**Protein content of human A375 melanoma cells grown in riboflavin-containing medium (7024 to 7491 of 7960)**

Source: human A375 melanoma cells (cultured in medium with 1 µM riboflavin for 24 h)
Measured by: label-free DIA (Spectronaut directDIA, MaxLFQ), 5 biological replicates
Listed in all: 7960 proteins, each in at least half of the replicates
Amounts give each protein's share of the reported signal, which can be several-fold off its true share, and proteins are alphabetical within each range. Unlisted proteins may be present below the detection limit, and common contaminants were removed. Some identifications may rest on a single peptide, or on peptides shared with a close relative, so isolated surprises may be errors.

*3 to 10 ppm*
symbol,protein_id,protein
ACAD10,Q6JQN1,Acyl-CoA dehydrogenase family member 10
ACTL8,Q9H568,Actin-like protein 8
ADIPOR1,Q96A54,Adiponectin receptor protein 1
ADNP2,Q6IQ32,Activity-dependent neuroprotector homeobox protein 2
AMMECR1L,Q6DCA0,AMMECR1-like protein
AP5S1,Q9NUS5,AP-5 complex subunit sigma-1
APOBEC3F,Q8IUX4,DNA dC->dU-editing enzyme APOBEC-3F
ARID4A,P29374,AT-rich interactive domain-containing protein 4A
ARMC7,Q9H6L4,Armadillo repeat-containing protein 7
ATG4C,Q96DT6,Cysteine protease ATG4C
ATP7A,Q04656,Copper-transporting ATPase 1
ATXN7L3,Q14CW9,Ataxin-7-like protein 3
BBS2,Q9BXC9,BBSome complex member BBS2
BCL2,P10415,Apoptosis regulator Bcl-2
BCL7A,Q4VC05,B-cell CLL/lymphoma 7 protein family member A
BLOC1S5,Q8TDH9,Biogenesis of lysosome-related organelles complex 1 subunit 5
BTRC,Q9Y297,F-box/WD repeat-containing protein 1A
C2CD3,Q4AC94,C2 domain-containing protein 3
CCNA2,P20248,Cyclin-A2
CCNF,P41002,Cyclin-F
CCNT2,O60583,Cyclin-T2
CDKN1C,P49918,Cyclin-dependent kinase inhibitor 1C
CEBPZOS,A8MTT3,Protein CEBPZOS
CEND1,Q8N111,Cell cycle exit and neuronal differentiation protein 1
CEP290,O15078,Centrosomal protein of 290 kDa
CGN,Q9P2M7,Cingulin
CISD3,P0C7P0,"CDGSH iron-sulfur domain-containing protein 3, mitochondrial"
COA8,Q96IL0,Cytochrome c oxidase assembly factor 8
CPAMD8,Q8IZJ3,C3 and PZP-like alpha-2-macroglobulin domain-containing protein 8
CPNE2,Q96FN4,Copine-2
CROT,Q9UKG9,Peroxisomal carnitine O-octanoyltransferase
CSNK1G2,P78368,Casein kinase I isoform gamma-2
CSPP1,Q1MSJ5,Centrosome and spindle pole-associated protein 1
CYB561,P49447,Transmembrane ascorbate-dependent reductase CYB561
CYFIP2,Q96F07,Cytoplasmic FMR1-interacting protein 2
CYTH3,O43739,Cytohesin-3
DAG1,Q14118,Dystroglycan 1
DIAPH3,Q9NSV4,Protein diaphanous homolog 3
DIXDC1,Q155Q3,Dixin
DMAC1,Q96GE9,Distal membrane-arm assembly complex protein 1
DNAJC5,Q9H3Z4,DnaJ homolog subfamily C member 5
DYNC2LI1,Q8TCX1,Cytoplasmic dynein 2 light intermediate chain 1
EDEM1,Q92611,ER degradation-enhancing alpha-mannosidase-like protein 1
EGR3,Q06889,Early growth response protein 3
EIF2AK3,Q9NZJ5,Eukaryotic translation initiation factor 2-alpha kinase 3
EP300,Q09472,Histone acetyltransferase p300
EPB41L5,Q9HCM4,Band 4.1-like protein 5
EPC1,Q9H2F5,Enhancer of polycomb homolog 1
EPHB2,P29323,Ephrin type-B receptor 2
EVI5,O60447,Ecotropic viral integration site 5 protein homolog
EYA1,Q99502,Protein phosphatase EYA1
FAM118A,Q9NWS6,Protein FAM118A
FAM168B,A1KXE4,Myelin-associated neurite-outgrowth inhibitor
FAM53C,Q9NYF3,Protein FAM53C
FAS,P25445,Tumor necrosis factor receptor superfamily member 6
FBXL15,Q9H469,F-box/LRR-repeat protein 15
FBXL3,Q9UKT7,F-box/LRR-repeat protein 3
FBXO33,Q7Z6M2,F-box only protein 33
FBXW5,Q969U6,F-box/WD repeat-containing protein 5
FCHSD1,Q86WN1,F-BAR and double SH3 domains protein 1
FEM1A,Q9BSK4,Protein fem-1 homolog A
FIG4,Q92562,Polyphosphoinositide phosphatase
FMN1,Q68DA7,Formin-1
FOXRED2,Q8IWF2,FAD-dependent oxidoreductase domain-containing protein 2
FRMD5,Q7Z6J6,FERM domain-containing protein 5
GABPB1,Q06547,GA-binding protein subunit beta-1
GAS7,O60861,Growth arrest-specific protein 7
GATA4,P43694,Transcription factor GATA-4
GLCCI1,Q86VQ1,Glucocorticoid-induced transcript 1 protein
GLIS3,Q8NEA6,Zinc finger protein GLIS3
GNPTG,Q9UJJ9,N-acetylglucosamine-1-phosphotransferase subunit gamma
GRIK2,Q13002,"Glutamate receptor ionotropic, kainate 2"
GTF2H2,Q13888,General transcription factor IIH subunit 2
GTF3A,Q92664,Transcription factor IIIA
H2BC12L,P57053,Histone H2B type F-S
HARBI1,Q96MB7,Putative nuclease HARBI1
HELZ2,Q9BYK8,3'-5' exoribonuclease HELZ2
HERPUD2,Q9BSE4,Homocysteine-responsive endoplasmic reticulum-resident ubiquitin-like domain member 2 protein
HLA-DMB,P28068,"HLA class II histocompatibility antigen, DM beta chain"
HLA-E,P13747,"HLA class I histocompatibility antigen, alpha chain E"
HOXA5,P20719,Homeobox protein Hox-A5
HPS3,Q969F9,BLOC-2 complex member HPS3
IFT46,Q9NQC8,Intraflagellar transport protein 46 homolog
IFT80,Q9P2H3,Intraflagellar transport protein 80 homolog
INAVA,Q3KP66,Innate immunity activator protein
INSR,P06213,Insulin receptor
IPP,Q9Y573,Actin-binding protein IPP
ITFG2,Q969R8,KICSTOR complex protein ITFG2
KDM4C,Q9H3R0,Lysine-specific demethylase 4C
KIAA1549,Q9HCM3,UPF0606 protein KIAA1549
KIF5C,O60282,Kinesin heavy chain isoform 5C
KIF7,Q2M1P5,Kinesin-like protein KIF7
KLHDC10,Q6PID8,Kelch domain-containing protein 10
KLHL20,Q9Y2M5,Kelch-like protein 20
KMT5A,Q9NQR1,N-lysine methyltransferase KMT5A
LACTB,P83111,"Serine beta-lactamase-like protein LACTB, mitochondrial"
LAD1,O00515,Ladinin-1
LAMA4,Q16363,Laminin subunit alpha-4
LATS2,Q9NRM7,Serine/threonine-protein kinase LATS2
LHPP,Q9H008,Phospholysine phosphohistidine inorganic pyrophosphate phosphatase
LRIF1,Q5T3J3,Ligand-dependent nuclear receptor-interacting factor 1
LRR1,Q96L50,Leucine-rich repeat protein 1
LSM10,Q969L4,U7 snRNA-associated Sm-like protein LSm10
MANBAL,Q9NQG1,Protein MANBAL
MAOA,P21397,Amine oxidase [flavin-containing] A
MAP3K1,Q13233,Mitogen-activated protein kinase kinase kinase 1
MARK1,Q9P0L2,Serine/threonine-protein kinase MARK1
MBTD1,Q05BQ5,MBT domain-containing protein 1
MED22,Q15528,Mediator of RNA polymerase II transcription subunit 22
MFSD3,Q96ES6,Major facilitator superfamily domain-containing protein 3
MISP,Q8IVT2,Mitotic interactor and substrate of PLK1
MMP16,P51512,Matrix metalloproteinase-16
MON1A,Q86VX9,Vacuolar fusion protein MON1 homolog A
MPC1,Q9Y5U8,Mitochondrial pyruvate carrier 1
MTO1,Q9Y2Z2,"5-taurinomethyluridine-[tRNA] synthase subunit MTO1, mitochondrial"
N4BP2,Q86UW6,NEDD4-binding protein 2
NBR1,Q14596,Next to BRCA1 gene 1 protein
NEIL2,Q969S2,Endonuclease 8-like 2
NEK1,Q96PY6,Serine/threonine-protein kinase Nek1
NEU3,Q9UQ49,Sialidase-3
NEURL4,Q96JN8,Neuralized-like protein 4
NOMO2,Q5JPE7,BOS complex subunit NOMO2
OSER1,Q9NX31,Oxidative stress-responsive serine-rich protein 1
PCGF5,Q86SE9,Polycomb group RING finger protein 5
PCGF6,Q9BYE7,Polycomb group RING finger protein 6
PEX10,O60683,Peroxisome biogenesis factor 10
PEX13,Q92968,Peroxisomal membrane protein PEX13
PEX26,Q7Z412,Peroxisome assembly protein 26
PHLDA3,Q9Y5J5,Pleckstrin homology-like domain family A member 3
PHLDB3,Q6NSJ2,Pleckstrin homology-like domain family B member 3
PIAS3,Q9Y6X2,E3 SUMO-protein ligase PIAS3
PKP2,Q99959,Plakophilin-2
PKP4,Q99569,Plakophilin-4
PLA2G4A,P47712,Cytosolic phospholipase A2
PLD1,Q13393,Phospholipase D1
PMF1,Q6P1K2,Polyamine-modulated factor 1
PPRC1,Q5VV67,Peroxisome proliferator-activated receptor gamma coactivator-related protein 1
PRELID3B,Q9Y3B1,PRELI domain containing protein 3B
PTOV1,Q86YD1,Prostate tumor-overexpressed gene 1 protein
RAB36,O95755,Ras-related protein Rab-36
RABEP1,Q15276,Rab GTPase-binding effector protein 1
RALGAPA1,Q6GYQ0,Ral GTPase-activating protein subunit alpha-1
RANGRF,Q9HD47,Ran guanine nucleotide release factor
RAPGEF2,Q9Y4G8,Rap guanine nucleotide exchange factor 2
RFX3,P48380,Transcription factor RFX3
RGPD8,O14715,RANBP2-like and GRIP domain-containing protein 8
RLBP1,P12271,Retinaldehyde-binding protein 1
RNF115,Q9Y4L5,E3 ubiquitin-protein ligase RNF115
ROGDI,Q9GZN7,Protein rogdi homolog
RPE,Q96AT9,Ribulose-phosphate 3-epimerase
RRAGC,Q9HB90,Ras-related GTP-binding protein C
RREB1,Q92766,Ras-responsive element-binding protein 1
S1PR2,O95136,Sphingosine 1-phosphate receptor 2
SBNO2,Q9Y2G9,Protein strawberry notch homolog 2
SCYL3,Q8IZE3,Protein-associating with the carboxyl-terminal domain of ezrin
SENP7,Q9BQF6,Sentrin-specific protease 7
SEPTIN5,Q99719,Septin-5
SFT2D3,Q587I9,Vesicle transport protein SFT2C
SGMS1,Q86VZ5,Phosphatidylcholine:ceramide cholinephosphotransferase 1
SHROOM2,Q13796,Protein Shroom2
SIDT2,Q8NBJ9,SID1 transmembrane family member 2
SIK2,Q9H0K1,Serine/threonine-protein kinase SIK2
SNCA,P37840,Alpha-synuclein
SOX2,P48431,Transcription factor SOX-2
SPIRE1,Q08AE8,Protein spire homolog 1
SRR,Q9GZT4,Serine racemase
STK25,O00506,Serine/threonine-protein kinase 25
SULT1A3/SULT1A4,P0DMM9,Sulfotransferase 1A3
SUPT7L,O94864,STAGA complex 65 subunit gamma
SVBP,Q8N300,Small vasohibin-binding protein
TAF3,Q5VWG9,Transcription initiation factor TFIID subunit 3
TBC1D20,Q96BZ9,TBC1 domain family member 20
TBC1D8,O95759,TBC1 domain family member 8
TCEA2,Q15560,Transcription elongation factor A protein 2
TCEAL3,Q969E4,Transcription elongation factor A protein-like 3
TMEM35B,Q8NCS4,Transmembrane protein 35B
TMEM39B,Q9GZU3,Transmembrane protein 39B
TRAF5,O00463,TNF receptor-associated factor 5
TRIM62,Q9BVG3,E3 ubiquitin-protein ligase TRIM62
TTC8,Q8TAM2,Tetratricopeptide repeat protein 8
TYSND1,Q2T9J0,Peroxisomal leader peptide-processing protease
UBL3,O95164,Ubiquitin-like protein 3
USP46,P62068,Ubiquitin carboxyl-terminal hydrolase 46
WASHC2C,Q9Y4E1,WASH complex subunit 2C
YIPF2,Q9BWQ6,Protein YIPF2
ZBTB7B,O15156,Zinc finger and BTB domain-containing protein 7B
ZHX1,Q9UKY1,Zinc fingers and homeoboxes protein 1
ZMAT5,Q9UDW3,Zinc finger matrin-type protein 5
ZNF276,Q8N554,Zinc finger protein 276
ZNF407,Q9C0G0,Zinc finger protein 407
ZNF445,P59923,Zinc finger protein 445
ZNF516,Q92618,Zinc finger protein 516
ZNF646,O15015,Zinc finger protein 646
ZNF653,Q96CK0,Zinc finger protein 653
ZNF689,Q96CS4,Zinc finger protein 689
ZNF697,Q5TEC3,Zinc finger protein 697

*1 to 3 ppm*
gene_name,accession,protein
AASDH,Q4L235,Beta-alanine-activating enzyme
ACTMAP,Q5BKX5,Actin maturation protease
ADAT2,Q7Z6V5,tRNA-specific adenosine deaminase 2
ADGRA3,Q8IWK6,Adhesion G protein-coupled receptor A3
ADGRL2,O95490,Adhesion G protein-coupled receptor L2
ADPRH,P54922,ADP-ribosylhydrolase ARH1
AEBP1,Q8IUX7,Adipocyte enhancer-binding protein 1
AFTPH,Q6ULP2,Aftiphilin
AGAP1,Q9UPQ3,"Arf-GAP with GTPase, ANK repeat and PH domain-containing protein 1"
ALPP/ALPG,P05187,"Alkaline phosphatase, placental type"
ALS2,Q96Q42,Alsin
ANK2,Q01484,Ankyrin-2
ANKRD13C,Q8N6S4,Ankyrin repeat domain-containing protein 13C
AP1S3,Q96PC3,AP-1 complex subunit sigma-3
ARHGAP19,Q14CB8,Rho GTPase-activating protein 19
ARHGAP23,Q9P227,Rho GTPase-activating protein 23
ARHGAP26,Q9UNA1,Rho GTPase-activating protein 26
ARHGEF39,Q8N4T4,Rho guanine nucleotide exchange factor 39
ATRNL1,Q5VV63,Attractin-like protein 1
ATXN1L,P0C7T5,Ataxin-1-like
ATXN7,O15265,Ataxin-7
B4GALT3,O60512,"Beta-1,4-galactosyltransferase 3"
BCDIN3D,Q7Z5W3,RNA 5'-monophosphate methyltransferase
BCORL1,Q5H9F3,BCL-6 corepressor-like protein 1
BDP1,A6H8Y1,Transcription factor TFIIIB component B'' homolog
BLZF1,Q9H2G9,Golgin-45
BMP8B/BMP8A,P34820,Bone morphogenetic protein 8B
BMPR1A,P36894,Bone morphogenetic protein receptor type-1A
BORCS6,Q96GS4,BLOC-1-related complex subunit 6
BPHL,Q86WA6,Serine hydrolase BPHL
BTBD10,Q9BSF8,BTB/POZ domain-containing protein 10
CABLES1,Q8TDN4,CDK5 and ABL1 enzyme substrate 1
CAMKMT,Q7Z624,Calmodulin-lysine N-methyltransferase
CCDC28B,Q9BUN5,Coiled-coil domain-containing protein 28B
CD320,Q9NPF0,CD320 antigen
CDC7,O00311,Cell division cycle 7-related protein kinase
CDCP1,Q9H5V8,CUB domain-containing protein 1
CDKN1B,P46527,Cyclin-dependent kinase inhibitor 1B
CENPO,Q9BU64,Centromere protein O
CENPV,Q7Z7K6,Centromere protein V
CEP164,Q9UPV0,Centrosomal protein of 164 kDa
CEP43,O95684,Centrosomal protein 43
CERS6,Q6ZMG9,Ceramide synthase 6
CFAP410,O43822,Cilia- and flagella-associated protein 410
CIBAR1,A1XBS5,CBY1-interacting BAR domain-containing protein 1
CINP,Q9BW66,Cyclin-dependent kinase 2-interacting protein
CLCN2,P51788,Chloride channel protein 2
CLIP4,Q8N3C7,CAP-Gly domain-containing linker protein 4
CNKSR2,Q8WXI2,Connector enhancer of kinase suppressor of ras 2
CNNM2,Q9H8M5,Metal transporter CNNM2
CNST,Q6PJW8,Consortin
COL18A1,P39060,Collagen alpha-1(XVIII) chain
COMTD1,Q86VU5,Catechol O-methyltransferase domain-containing protein 1
CRAMP1,Q96RY5,Protein cramped-like
DALRD3,Q5D0E6,DALR anticodon-binding domain-containing protein 3
DENND11,A4D1U4,DENN domain-containing protein 11
DENND4A,Q7Z401,C-myc promoter-binding protein
DENND5B,Q6ZUT9,DENN domain-containing protein 5B
DEPDC1B,Q8WUY9,DEP domain-containing protein 1B
DHRS13,Q6UX07,Dehydrogenase/reductase SDR family member 13
DIP2A,Q14689,Disco-interacting protein 2 homolog A
DLC1,Q96QB1,Rho GTPase-activating protein 7
DMXL1,Q9Y485,DmX-like protein 1
DNAJB9,Q9UBS3,DnaJ homolog subfamily B member 9
DOCK10,Q96BY6,Dedicator of cytokinesis protein 10
DOCK9,Q9BZ29,Dedicator of cytokinesis protein 9
DONSON,Q9NYP3,Protein downstream neighbor of Son
DPH7,Q9BTV6,Diphthine methyltransferase
DTX3,Q8N9I9,Probable E3 ubiquitin-protein ligase DTX3
DUSP10,Q9Y6W6,Dual specificity protein phosphatase 10
DXO,O77932,Decapping and exoribonuclease protein
DYNC2I1,Q8WVS4,Cytoplasmic dynein 2 intermediate chain 1
EDEM2,Q9BV94,ER degradation-enhancing alpha-mannosidase-like protein 2
EML1,O00423,Echinoderm microtubule-associated protein-like 1
EN2,P19622,Homeobox protein engrailed-2
ENTR1,Q96C92,Endosome-associated-trafficking regulator 1
ESCO1,Q5FWF5,N-acetyltransferase ESCO1
EXO1,Q9UQ84,Exonuclease 1
EXT1,Q16394,Exostosin-1
FAAP100,Q0VG06,Fanconi anemia core complex-associated protein 100
FAM193A,P78312,Protein FAM193A
FANCG,O15287,Fanconi anemia group G protein
FASTKD1,Q53R41,"FAST kinase domain-containing protein 1, mitochondrial"
FBXL17,Q9UF56,F-box/LRR-repeat protein 17
FBXO46,Q6PJ61,F-box only protein 46
FBXO6,Q9NRD1,F-box only protein 6
FBXO9,Q9UK97,F-box only protein 9
FBXW2,Q9UKT8,F-box/WD repeat-containing protein 2
FCHSD2,O94868,F-BAR and double SH3 domains protein 2
FMNL1,O95466,Formin-like protein 1
FOXD3,Q9UJU5,Forkhead box protein D3
FRMD3,A2A2Y4,FERM domain-containing protein 3
FZD6,O60353,Frizzled-6
GALNT10,Q86SR1,Polypeptide N-acetylgalactosaminyltransferase 10
GAP43,P17677,Neuromodulin
GJC1,P36383,Gap junction gamma-1 protein
GLUL,P15104,Glutamine synthetase
GM2A,P17900,Ganglioside GM2 activator
GMCL1,Q96IK5,Germ cell-less protein-like 1
GPC1,P35052,Glypican-1
GRB10,Q13322,Growth factor receptor-bound protein 10
GRK5,P34947,G protein-coupled receptor kinase 5
GTF3C6,Q969F1,General transcription factor 3C polypeptide 6
HAUS7,Q99871,HAUS augmin-like complex subunit 7
HOXC10,Q9NYD6,Homeobox protein Hox-C10
HOXC4,P09017,Homeobox protein Hox-C4
HROB,Q8N3J3,Homologous recombination OB-fold protein
HVCN1,Q96D96,Voltage-gated hydrogen channel 1
IFFO1,Q0D2I5,Non-homologous end joining factor IFFO1
INPP5A,Q14642,Inositol polyphosphate-5-phosphatase A
INPP5B,P32019,"Type II inositol 1,4,5-trisphosphate 5-phosphatase"
ITGB1BP1,O14713,Integrin beta-1-binding protein 1
JAK2,O60674,Tyrosine-protein kinase JAK2
JRKL,Q9Y4A0,Jerky protein homolog-like
JUP,P14923,Junction plakoglobin
KAT6A,Q92794,Histone acetyltransferase KAT6A
KDM6B,O15054,Lysine-specific demethylase 6B
KIAA0586,Q9BVV6,Protein TALPID3
KLF12,Q9Y4X4,Krueppel-like factor 12
LAMA5,O15230,Laminin subunit alpha-5
LEF1,Q9UJU2,Lymphoid enhancer-binding factor 1
LGALSL,Q3ZCW2,Galectin-related protein
LHFPL2,Q6ZUX7,LHFPL tetraspan subfamily member 2 protein
LIMK1,P53667,LIM domain kinase 1
LMBR1L/LMBR1,Q6UX01,Protein LMBR1L
LMBRD1,Q9NUN5,Lysosomal cobalamin transport escort protein LMBD1
LPIN2,Q92539,Phosphatidate phosphatase LPIN2
LRIG3,Q6UXM1,Leucine-rich repeats and immunoglobulin-like domains protein 3
LRP6,O75581,Low-density lipoprotein receptor-related protein 6
MAN2A2,P49641,Alpha-mannosidase 2x
MAN2B2,Q9Y2E5,Epididymis-specific alpha-mannosidase
MAPDA,Q6DHV7,N6-Methyl-AMP deaminase
MAPK12,P53778,Mitogen-activated protein kinase 12
MDM2,Q00987,E3 ubiquitin-protein ligase Mdm2
MGAT4B,Q9UQ53,"Alpha-1,3-mannosyl-glycoprotein 4-beta-N-acetylglucosaminyltransferase B"
MICALL2,Q8IY33,MICAL-like protein 2
MIIP,Q5JXC2,Migration and invasion-inhibitory protein
MLLT3,P42568,Protein AF-9
MLLT6,P55198,Protein AF-17
MPP2,Q14168,MAGUK p55 subfamily member 2
MRPL42,Q9Y6G3,Large ribosomal subunit protein mL42
MRTFA,Q969V6,Myocardin-related transcription factor A
MTF1,Q14872,Metal regulatory transcription factor 1
MTIF3,Q9H2K0,"Translation initiation factor IF-3, mitochondrial"
MTNAP1,Q9BSJ5,Mitochondrial nucleoid-associated protein 1
MYH15,Q9Y2K3,Myosin-15
N4BP2L2,Q92802,NEDD4-binding protein 2-like 2
NCAM1,P13591,Neural cell adhesion molecule 1
NCOA4,Q13772,Nuclear receptor coactivator 4
NDUFAF6,Q330K2,"NADH dehydrogenase (ubiquinone) complex I, assembly factor 6"
NDUFAF8,A1L188,NADH dehydrogenase [ubiquinone] 1 alpha subcomplex assembly factor 8
NFATC3,Q12968,"Nuclear factor of activated T-cells, cytoplasmic 3"
NSUN3,Q9H649,"tRNA (cytosine(34)-C(5))-methyltransferase, mitochondrial"
ODF2,Q5BJF6,Outer dense fiber protein 2
PAGR1,Q9BTK6,PAXIP1-associated glutamate-rich protein 1
PARP16,Q8N5Y8,Protein mono-ADP-ribosyltransferase PARP16
PASK,Q96RG2,PAS domain-containing serine/threonine-protein kinase
PCMTD2,Q9NV79,Protein-L-isoaspartate O-methyltransferase domain-containing protein 2
PCNX3,Q9H6A9,Pecanex-like protein 3
PDCD7,Q8N8D1,Programmed cell death protein 7
PDZRN3,Q9UPQ7,E3 ubiquitin-protein ligase PDZRN3
PET117,Q6UWS5,"Protein PET117 homolog, mitochondrial"
PFKFB1,P16118,"6-phosphofructo-2-kinase/fructose-2,6-bisphosphatase 1"
PGAP4,Q9BRR3,GPI-N-acetylgalactosamine transferase PGAP4
PHF1,O43189,PHD finger protein 1
PIGB,Q92521,"GPI alpha-1,2-mannosyltransferase 3"
PIGH,Q14442,Phosphatidylinositol N-acetylglucosaminyltransferase subunit H
PIGL,Q9Y2B2,N-acetylglucosaminyl-phosphatidylinositol de-N-acetylase
PITPNM1,O00562,Membrane-associated phosphatidylinositol transfer protein 1
PKNOX1,P55347,Homeobox protein PKNOX1
PLCB1,Q9NQ66,"1-phosphatidylinositol 4,5-bisphosphate phosphodiesterase beta-1"
PLCB4,Q15147,"1-phosphatidylinositol 4,5-bisphosphate phosphodiesterase beta-4"
PLEKHG3,A1L390,Pleckstrin homology domain-containing family G member 3
PLEKHH3,Q7Z736,Pleckstrin homology domain-containing family H member 3
PLEKHM2,Q8IWE5,Pleckstrin homology domain-containing family M member 2
PLTP,P55058,Phospholipid transfer protein
POLL,Q9UGP5,DNA polymerase lambda
POLM,Q9NP87,DNA-directed DNA/RNA polymerase mu
PPM1E,Q8WY54,Protein phosphatase 1E
PPP1R16A,Q96I34,Protein phosphatase 1 regulatory subunit 16A
PPP1R9A,Q9ULJ8,Neurabin-1
PPP4R2,Q9NY27,Serine/threonine-protein phosphatase 4 regulatory subunit 2
PRAG1,Q86YV5,Inactive tyrosine-protein kinase PRAG1
PRDM15,P57071,PR domain zinc finger protein 15
PRKAA2,P54646,5'-AMP-activated protein kinase catalytic subunit alpha-2
PRPF40B,Q6NWY9,Pre-mRNA-processing factor 40 homolog B
PRR14L,Q5THK1,Protein PRR14L
PSEN2,P49810,Presenilin-2
PTPN13,Q12923,Tyrosine-protein phosphatase non-receptor type 13
PTPRK,Q15262,Receptor-type tyrosine-protein phosphatase kappa
PTX3,P26022,Pentraxin-related protein PTX3
PUSL1,Q8N0Z8,tRNA pseudouridine synthase-like 1
RAB39B,Q96DA2,Ras-related protein Rab-39B
RAB3IP,Q96QF0,Rab-3A-interacting protein
RAD51B,O15315,DNA repair protein RAD51 homolog 2
RBM41,Q96IZ5,RNA-binding protein 41
REEP2,Q9BRK0,Receptor expression-enhancing protein 2
REST,Q13127,RE1-silencing transcription factor
RFTN1,Q14699,Raftlin
RFXANK,O14593,DNA-binding protein RFXANK
RHOQ,P17081,Rho-related GTP-binding protein RhoQ
RMDN2,Q96LZ7,Regulator of microtubule dynamics protein 2
RNF34,Q969K3,E3 ubiquitin-protein ligase RNF34
RNFT1,Q5M7Z0,E3 ubiquitin-protein ligase RNFT1
ROBO1,Q9Y6N7,Roundabout homolog 1
SDHAF2,Q9NX18,"Succinate dehydrogenase assembly factor 2, mitochondrial"
SELENOO,Q9BVL4,"Protein adenylyltransferase SelO, mitochondrial"
SFMBT2,Q5VUG0,Scm-like with four MBT domains protein 2
SFR1,Q86XK3,Swi5-dependent recombination DNA repair protein 1 homolog
SGO1,Q5FBB7,Shugoshin 1
SLC17A5,Q9NRA2,Sialin
SLC31A1,O15431,High affinity copper uptake protein 1
SLC8A1,P32418,Sodium/calcium exchanger 1
SMAD1,Q15797,Mothers against decapentaplegic homolog 1
SNX13,Q9Y5W8,Sorting nexin-13
SNX14,Q9Y5W7,Sorting nexin-14
SRPX,P78539,Sushi repeat-containing protein SRPX
STK11,Q15831,Serine/threonine-protein kinase STK11
SUSD2,Q9UGT4,Sushi domain-containing protein 2
TADA2A,O75478,Transcriptional adapter 2-alpha
TBC1D2,Q9BYX2,TBC1 domain family member 2A
TBX2,Q13207,T-box transcription factor TBX2
TCF3,P15923,Transcription factor E2-alpha
TEP1,Q99973,Telomerase protein component 1
TIMP2,P16035,Metalloproteinase inhibitor 2
TLCD4,Q96MV1,TLC domain-containing protein 4
TLR3,O15455,Toll-like receptor 3
TMEM161A,Q9NX61,Transmembrane protein 161A
TMEM39A,Q9NV64,Transmembrane protein 39A
TMLHE,Q9NVH6,"Trimethyllysine dioxygenase, mitochondrial"
TMOD2,Q9NZR1,Tropomodulin-2
TNK2,Q07912,Activated CDC42 kinase 1
TPCN1,Q9ULQ1,Two pore channel protein 1
TPGS1,Q6ZTW0,Tubulin polyglutamylase complex subunit 1
TPST1,O60507,Protein-tyrosine sulfotransferase 1
TRAF4,Q9BUZ4,TNF receptor-associated factor 4
TROAP,Q12815,Tastin
TSPAN6,O43657,Tetraspanin-6
TTC12,Q9H892,Tetratricopeptide repeat protein 12
TTC33,Q6PID6,Tetratricopeptide repeat protein 33
TUFT1,Q9NNX1,Tuftelin
TXNDC15,Q96J42,Thioredoxin domain-containing protein 15
TXNL4A,P83876,Thioredoxin-like protein 4A
UBA52,P62987,Ubiquitin-ribosomal protein eL40 fusion protein
UBAP1,Q9NZ09,Ubiquitin-associated protein 1
UBTD2,Q8WUN7,Ubiquitin domain-containing protein 2
UMODL1,Q5DID0,Uromodulin-like 1
UPF3A,Q9H1J1,Regulator of nonsense transcripts 3A
UQCRH,P07919,"Cytochrome b-c1 complex subunit 6, mitochondrial"
USP6NL,Q92738,USP6 N-terminal-like protein
VAMP4,O75379,Vesicle-associated membrane protein 4
VDR,P11473,Vitamin D3 receptor
VEZT,Q9HBM0,Vezatin
VSNL1,P62760,Visinin-like protein 1
WDR59,Q6PJI9,GATOR2 complex protein WDR59
WEE1,P30291,Wee1-like protein kinase
YTHDF1,Q9BYJ9,YTH domain-containing family protein 1
ZC3H12C,Q9C0D7,Probable ribonuclease ZC3H12C
ZC3H3,Q8IXZ2,Zinc finger CCCH domain-containing protein 3
ZHX2,Q9Y6X8,Zinc fingers and homeoboxes protein 2
ZKSCAN8,Q15776,Zinc finger protein with KRAB and SCAN domains 8
ZNF189,O75820,Zinc finger protein 189
ZNF317,Q96PQ6,Zinc finger protein 317
ZNF335,Q9H4Z2,Zinc finger protein 335
ZNF655,Q8N720,Zinc finger protein 655
ZNF672,Q499Z4,Zinc finger protein 672
ZNF691,Q5VV52,Zinc finger protein 691
ZNF696,Q9H7X3,Zinc finger protein 696
ZNF724,A8MTY0,Zinc finger protein 724
ZNF8,P17098,Zinc finger protein 8
ZNF865,P0CJ78,Zinc finger protein 865
ZSWIM6,Q9HCJ5,Zinc finger SWIM domain-containing protein 6